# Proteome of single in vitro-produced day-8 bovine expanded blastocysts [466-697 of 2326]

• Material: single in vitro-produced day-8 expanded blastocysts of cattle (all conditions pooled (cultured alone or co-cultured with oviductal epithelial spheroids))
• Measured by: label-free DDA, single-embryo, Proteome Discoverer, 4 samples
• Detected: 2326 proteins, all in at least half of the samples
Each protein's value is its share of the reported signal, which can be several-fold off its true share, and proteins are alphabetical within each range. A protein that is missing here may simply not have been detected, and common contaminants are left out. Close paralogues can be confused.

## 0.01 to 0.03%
• NACHT domain-containing protein (A0A3Q1MRD1)
• Serine/arginine-rich splicing factor 3 (A0AAA9SK06)
• 40S ribosomal protein S27 (A0AAA9SL48)
• L1 transposable element RRM domain-containing protein (A0ABI0NLL9)
• Alanine--tRNA ligase (AARS1)
• ATP-binding cassette sub-family F member 1 (ABCF1)
• submitted name: Actin related protein 3 (ACTR3)
• Activator of 90 kDa heat shock protein ATPase homolog 1 (AHSA1)
• Apoptosis-inducing factor 1, mitochondrial (AIFM1)
• submitted name: Aminoacyl tRNA synthetase complex interacting multifunctional protein 1 (AIMP1)
• Adenylate kinase 2, mitochondrial (AK2)
• Aldo-keto reductase family 1 member A1 (AKR1A1)
• Methylmalonate-semialdehyde/malonate-semialdehyde dehydrogenase [acylating], mitochondrial (ALDH6A1)
• Annexin (ANXA11)
• AP-2 complex subunit alpha (AP2A2)
• Coatomer subunit delta (ARCN1)
• ADP-ribosylation factor (ARF5)
• Arginase-2, mitochondrial (ARG2)
• Asparagine synthetase [glutamine-hydrolyzing] (ASNS)
• ATPase family AAA domain-containing protein 3 (ATAD3)
• Copper transport protein ATOX1 (ATOX1)
• ATP synthase peripheral stalk subunit F6, mitochondrial (ATP5PF)
• ATP synthase peripheral stalk subunit OSCP, mitochondrial (ATP5PO)
• V-type proton ATPase subunit B, brain isoform (ATP6V1B2)
• Mitotic checkpoint protein BUB3 (BUB3)
• submitted name: Basic leucine zipper and W2 domains 1 (BZW1)
• submitted name: Complement component 4A (C4A)
• Calcyclin-binding protein (CACYBP)
• submitted name: Caldesmon 1 (CALD1)
• Calumenin (CALU)
• Calpain small subunit 1 (CAPNS1)
• Cysteine--tRNA ligase, cytoplasmic (CARS1)
• submitted name: Cell cycle and apoptosis regulator 2 (CCAR2)
• Hsp90 co-chaperone Cdc37 (CDC37)
• Cyclin-dependent kinase 5 (CDK5)
• submitted name: Coiled-coil-helix-coiled-coil-helix domain containing 3 (CHCHD3)
• submitted name: Cytoskeleton associated protein 4 (CKAP4)
• Claudin (CLDN6)
• Clathrin light chain (CLTA)
• submitted name: Cordon-bleu WH2 repeat protein like 1 (COBLL1)
• Coatomer subunit beta (COPB1)
• Coatomer subunit beta' (COPB2)
• Cytochrome c oxidase subunit 7A2, mitochondrial (COX7A2)
• Catenin beta-1 (CTNNB1)
• submitted name: Catenin delta 1 (CTNND1)
• Src substrate cortactin (CTTN)
• Cytochrome c1, heme protein, mitochondrial (CYC1)
• Dolichyl-diphosphooligosaccharide--protein glycosyltransferase subunit DAD1 (DAD1)
• Aspartate--tRNA ligase, cytoplasmic (DARS1)
• Acyl-CoA-binding protein (DBI)
• ATP-dependent RNA helicase (DDX1)
• ATP-dependent RNA helicase DHX15 (DHX15)
• Dihydrolipoyl dehydrogenase, mitochondrial (DLD)
• DnaJ homolog subfamily B member 11 (DNAJB11)
• submitted name: Dynamin 2 (DNM2)
• Dolichol-phosphate mannosyltransferase subunit 1 (DPM1)
• Dynein light chain 2, cytoplasmic (DYNLL2)
• 116 kDa U5 small nuclear ribonucleoprotein component (EFTUD2)
• submitted name: EH domain containing 1 (EHD1)
• submitted name: Eukaryotic translation initiation factor 1B (EIF1B)
• Eukaryotic translation initiation factor 2 subunit 2 (EIF2S2)
• Eukaryotic translation initiation factor 2 subunit 3 (EIF2S3)
• Eukaryotic translation initiation factor 3 subunit D (EIF3D)
• Eukaryotic translation initiation factor 3 subunit H (EIF3H)
• Eukaryotic initiation factor 4A-III (EIF4A3)
• Eukaryotic translation initiation factor 4B (EIF4B)
• Eukaryotic translation initiation factor 4H (EIF4H)
• Eukaryotic translation initiation factor 5B (EIF5B)
• Erlin (ERLIN2)
• Endoplasmic reticulum resident protein 29 (ERP29)
• Persulfide dioxygenase ETHE1, mitochondrial (ETHE1)
• Phenylalanine--tRNA ligase alpha subunit (FARSA)
• RNA-binding protein FUS (FUS)
• Glycine--tRNA ligase (GARS1)
• Glutamine--fructose-6-phosphate aminotransferase [isomerizing] 1 (GFPT1)
• Guanine nucleotide-binding protein G(i) subunit alpha-2 (GNAI2)
• Guanine nucleotide-binding protein G(I)/G(S)/G(T) subunit beta-1 (GNB1)
• submitted name: G protein-coupled receptor class C group 5 member C (GPRC5C)
• submitted name: GSPT1 protein (GSPT1)
• Beta-glucuronidase (GUSB)
• Hydroxyacyl-coenzyme A dehydrogenase, mitochondrial (HADH)
• Histone deacetylase 1 (HDAC1)
• 3-hydroxyisobutyrate dehydrogenase, mitochondrial (HIBADH)
• Huntingtin-interacting protein 1 (HIP1)
• hexokinase (HK1)
• Heterogeneous nuclear ribonucleoprotein D0 (HNRNPD)
• Heterogeneous nuclear ribonucleoprotein U-like protein 2 (HNRNPUL2)
• Heterogeneous nuclear ribonucleoprotein D-like (HNRPDL)
• 3-hydroxyacyl-CoA dehydrogenase type-2 (HSD17B10)
• Very-long-chain 3-oxoacyl-CoA reductase (HSD17B12)
• Heat shock protein 105 kDa (HSPH1)
• Isoleucine--tRNA ligase, cytoplasmic (IARS1)
• Isocitrate dehydrogenase [NAD] subunit beta, mitochondrial (IDH3B)
• submitted name: IGL@ protein (IGL@)
• submitted name: Interleukin enhancer binding factor 3 (ILF3)
• Integrin beta (ITGB1)
• submitted name: Kinectin 1 (KTN1)
• Lysosome-associated membrane glycoprotein 2 (LAMP2)
• Mitochondrial proton/calcium exchanger protein (LETM1)
• Lamin-B2 (LMNB2)
• Small ribosomal subunit protein uS12 (LOC100336029)
• S-phase kinase-associated protein 1 (LOC112448833)
• Uncharacterized protein (LOC515570)
• submitted name: Microtubule associated protein RP/EB family member 1 (MAPRE1)
• S-adenosylmethionine synthase (MAT2A)
• DNA replication licensing factor MCM2 (MCM2)
• DNA replication licensing factor MCM3 (MCM3)
• DNA replication licensing factor MCM4 (MCM4)
• DNA replication licensing factor MCM5 (MCM5)
• DNA replication licensing factor MCM6 (MCM6)
• DNA replication licensing factor MCM7 (MCM7)
• Large ribosomal subunit protein bL12m (MRPL12)
• DNA mismatch repair protein (MSH6)
• Alpha-galactosidase (NAGA)
• Asparagine--tRNA ligase, cytoplasmic (NARS)
• Cytochrome c oxidase subunit NDUFA4 (NDUFA4)
• NADH dehydrogenase [ubiquinone] iron-sulfur protein 2, mitochondrial (NDUFS2)
• submitted name: Glioblastoma amplified sequence (NIPSNAP2)
• submitted name: NLR family pyrin domain containing 13 (NLRP13)
• Nucleolar protein 56 (NOP56)
• Nucleolar protein 58 (NOP58)
• Aminopeptidase (NPEPPS)
• Alpha-1-acid glycoprotein (ORM1)
• Oviduct-specific glycoprotein (OVGP1)
• Myb-like domain-containing protein (PAICS)
• submitted name: Poly(rC) binding protein 2 (PCBP2)
• Programmed cell death 6-interacting protein (PDCD6IP)
• Pyridoxal kinase (PDXK)
• Plakophilin-2 (PKP2)
• Phospholipase A-2-activating protein (PLAA)
• 5'-3' exonuclease PLD3 (PLD3)
• Perilipin (PLIN2)
• Perilipin (PLIN3)
• Inorganic pyrophosphatase (PPA1)
• submitted name: Protein phosphatase 2 scaffold subunit Aalpha (PPP2R1A)
• submitted name: Protein arginine methyltransferase 1 (PRMT1)
• Pre-mRNA-processing factor 19 (PRPF19)
• Pre-mRNA-processing-splicing factor 8 (PRPF8)
• submitted name: Proteasome 20S subunit alpha 7 (PSMA7)
• 26S proteasome regulatory subunit 4 (PSMC1)
• 26S proteasome regulatory subunit 8 (PSMC5)
• 26S proteasome regulatory subunit 10B (PSMC6)
• 26S proteasome non-ATPase regulatory subunit 1 (PSMD1)
• 26S proteasome non-ATPase regulatory subunit 11 (PSMD11)
• 26S proteasome non-ATPase regulatory subunit 12 (PSMD12)
• 26S proteasome non-ATPase regulatory subunit 2 (PSMD2)
• 26S proteasome non-ATPase regulatory subunit 6 (PSMD6)
• Prostaglandin F2 receptor negative regulator (PTGFRN)
• Poly(U)-binding-splicing factor PUF60 (PUF60)
• submitted name: RAB2A, member RAS onco family (RAB2A)
• small monomeric GTPase (RAB5C)
• submitted name: RAB6A, member RAS onco family (RAB6A)
• UV excision repair protein RAD23 homolog B (RAD23B)
• submitted name: RALY heteroous nuclear ribonucleoprotein (RALY)
• Histone-binding protein RBBP7 (RBBP7)
• Protein RCC2 (RCC2)
• Ribose-5-phosphate isomerase (RPIA)
• Large ribosomal subunit protein uL13 (RPL13A)
• 60S ribosomal protein L18a (RPL18A)
• Large ribosomal subunit protein eL19 (RPL19)
• Large ribosomal subunit protein eL34 (RPL34)
• Large ribosomal subunit protein eL36 (RPL36)
• Small ribosomal subunit protein eS12 (RPS12)
• Small ribosomal subunit protein eS17 (RPS17)
• Small ribosomal subunit protein eS21 (RPS21)
• Small ribosomal subunit protein uS7 (RPS5)
• 40S ribosomal protein S7 (RPS7)
• RNA-splicing ligase RtcB homolog (RTCB)
• RuvB-like helicase (RUVBL2)
• submitted name: S100 calcium binding protein A11 (S100A11)
• SUMO-activating enzyme subunit 1 (SAE1)
• Small COPII coat GTPase SAR1A (SAR1A)
• Serine--tRNA ligase, cytoplasmic (SARS1)
• Sterol carrier protein 2 (SCP2)
• Protein transport protein Sec61 subunit beta (SEC61B)
• Septin-2 (SEPTIN2)
• submitted name: Septin 9 (SEPTIN9)
• Serpin B5 (SERPINB5)
• SH3 domain-binding glutamic acid-rich-like protein 3 (SH3BGRL3)
• Serine hydroxymethyltransferase (SHMT2)
• Amino acid transporter (SLC1A1)
• Tricarboxylate transport protein, mitochondrial (SLC25A1)
• Mitochondrial dicarboxylate carrier (SLC25A10)
• Mitochondrial glutamate carrier 1 (SLC25A22)
• submitted name: SWI/SNF related, matrix associated, actin dependent regulator of chromatin, subfamily a, member 5 (SMARCA5)
• Small nuclear ribonucleoprotein Sm D1 (SNRPD1)
• Small nuclear ribonucleoprotein Sm D2 (SNRPD2)
• submitted name: Small nuclear ribonucleoprotein D3 polypeptide (SNRPD3)
• Sorting nexin-3 (SNX3)
• Superoxide dismutase (SOD2)
• Spermidine synthase (SRM)
• Serrate RNA effector molecule homolog (SRRT)
• Serine/arginine-rich splicing factor 2 (SRSF2)
• Single-stranded DNA-binding protein, mitochondrial (SSBP1)
• submitted name: Heat shock 70kD protein binding protein (ST13)
• submitted name: STEAP3 metalloreductase (STEAP3)
• Serine-threonine kinase receptor-associated protein (STRAP)
• Dolichyl-diphosphooligosaccharide--protein glycosyltransferase subunit STT3B (STT3B)
• Succinate--CoA ligase (SUCLA2)
• Succinate--CoA ligase (SUCLG2)
• Protein SGT1 homolog (SUGT1)
• submitted name: Synaptophysin like 1 (SYPL1)
• TRPM8 channel-associated factor 2 (TCAF2)
• T-cell leukemia/lymphoma protein 1A (TCL1A)
• Transcription factor A, mitochondrial (TFAM)
• Transferrin receptor protein 1 (TFRC)
• Thimet oligopeptidase (THOP1)
• Zona occludens protein 1 (TJP1)
• submitted name: Tight junction protein 2 (TJP2)
• Transmembrane protein 160 (TMEM160)
• submitted name: Transmembrane protein 43 (TMEM43)
• Thioredoxin-related transmembrane protein 1 (TMX1)
• Thioredoxin-related transmembrane protein 2 (TMX2)
• Mitochondrial import receptor subunit TOM22 homolog (TOMM22)
• DNA topoisomerase 2 (TOP2A)
• Triosephosphate isomerase (TPI1)
• Heat shock protein 75 kDa, mitochondrial (TRAP1)
• Elongation factor Ts, mitochondrial (TSFM)
• Thioredoxin-like protein 1 (TXNL1)
• submitted name: Ubiquitin conjugating enzyme E2 D2 (UBE2D2)
• E2 ubiquitin-conjugating enzyme (UBE2L3)
• submitted name: Ubiquitin conjugating enzyme E2 N (UBE2N)
• submitted name: Ubiquitin conjugating enzyme E2 V1 (UBE2V1)
• UTP--glucose-1-phosphate uridylyltransferase (UGP2)
• E3 ubiquitin-protein ligase UHRF (UHRF1)
• Ubiquitin carboxyl-terminal hydrolase 48 (USP48)
• Vesicle-associated membrane protein 8 (VAMP8)
• Vacuolar protein sorting-associated protein 35 (VPS35)
• Tyrosine--tRNA ligase (YARS1)
• submitted name: Tyrosine 3-monooxygenase/tryptophan 5-monooxygenase activation protein beta (YWHAB)
• 14-3-3 protein eta (YWHAH)
• Zyxin (ZYX)